== Differences between the interactors of the long and short PRRC2B isoforms in human HEK293T anti-HA pull-downs ==

PRRC2B, an RNA-binding protein involved in translation initiation, is made as a long and a short isoform by alternative splicing. Only the long isoform contains an arginine/glycine-rich region, a type of sequence that often mediates binding to other RNA-binding proteins. HA-tagged versions of each isoform were transiently expressed in HEK293T cells and pulled down with anti-HA beads, and the two sets of pull-downs are compared directly here.

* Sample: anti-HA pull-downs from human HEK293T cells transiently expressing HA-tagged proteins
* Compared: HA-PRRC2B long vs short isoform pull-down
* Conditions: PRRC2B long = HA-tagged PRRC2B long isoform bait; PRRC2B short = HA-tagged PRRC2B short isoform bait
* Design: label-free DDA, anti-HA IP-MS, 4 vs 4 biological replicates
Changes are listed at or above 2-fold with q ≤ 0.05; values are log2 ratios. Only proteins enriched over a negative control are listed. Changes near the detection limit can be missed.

Of 970 proteins compared, 25 were higher and none lower in “PRRC2B long” than in “PRRC2B short”.

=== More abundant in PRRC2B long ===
symbol	description	log2_fold_change	replicates_agreeing
USP9X	Ubiquitin carboxyl-terminal hydrolase 9X	+4.5	4/4
BTRC	F-box/WD repeat-containing protein 1A	+4.2	4/4
C1QBP	Complement component 1 Q subcomponent-binding protein, mitochondrial	+4.0	4/4
PYCR3	Pyrroline-5-carboxylate reductase 3	+3.2	4/4
FXR1	RNA-binding protein FXR1	+3.2	4/4
FBXW11	F-box/WD repeat-containing protein 11	+3.2	4/4
FAM98A	Protein FAM98A	+2.9	4/4
PTCD3	Small ribosomal subunit protein mS39	+2.9	4/4
LARP4	La-related protein 4	+2.8	4/4
DDX1	ATP-dependent RNA helicase DDX1	+2.6	4/4
RTCB	RNA-splicing ligase RtcB homolog	+2.5	4/4
FXR2	RNA-binding protein FXR2	+2.5	4/4
RTRAF	RNA transcription, translation and transport factor protein	+2.4	4/4
MRPS34	Small ribosomal subunit protein mS34	+2.4	4/4
PRMT1	Protein arginine N-methyltransferase 1	+2.3	4/4
MRPS21	Small ribosomal subunit protein bS21m	+2.2	4/4
MRPS9	Small ribosomal subunit protein uS9m	+2.2	4/4
DAP3	Small ribosomal subunit protein mS29	+2.1	4/4
MRPS18B	Small ribosomal subunit protein mS40	+1.9	4/4
MRPS26	Small ribosomal subunit protein mS26	+1.9	4/4
MRPS2	Small ribosomal subunit protein uS2m	+1.8	4/4
DHX36	ATP-dependent DNA/RNA helicase DHX36	+1.8	4/4
MRPS22	Small ribosomal subunit protein mS22	+1.6	4/4
MRPS27	Small ribosomal subunit protein mS27	+1.5	4/4

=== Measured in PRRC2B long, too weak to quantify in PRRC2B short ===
gene_name	description	replicates_detected
YTHDF1	YTH domain-containing family protein 1	4/4

Proteins favoured by the long isoform include the RNA-binding proteins FXR1, FXR2, LARP4, YTHDF1 and DHX36. Also favoured are PRMT1, an enzyme that methylates arginine in RG-rich sequences, and the tRNA ligase complex (RTCB, DDX1, RTRAF, FAM98A). A number of mitochondrial small ribosomal subunit proteins and C1QBP also score higher; they may be recovered indirectly through RNA rather than by direct binding.